## SEC16A, Protein transport protein sec16 in Bos taurus

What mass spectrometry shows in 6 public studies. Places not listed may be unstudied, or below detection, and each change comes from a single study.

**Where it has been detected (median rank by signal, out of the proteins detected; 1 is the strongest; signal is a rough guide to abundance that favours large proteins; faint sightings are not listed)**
testis; no. 1000 of 4400 (1 study)
arcuate nucleus; no. 1100 of 4300 (1 study)
anterior pituitary; no. 1000 of 3800 (1 study)
granulosa cells; no. 1200 of 4100 (1 study)
submandibular gland; no. 1100 of 3100 (1 study)
kidney; no. 1600 of 5200 (1 study)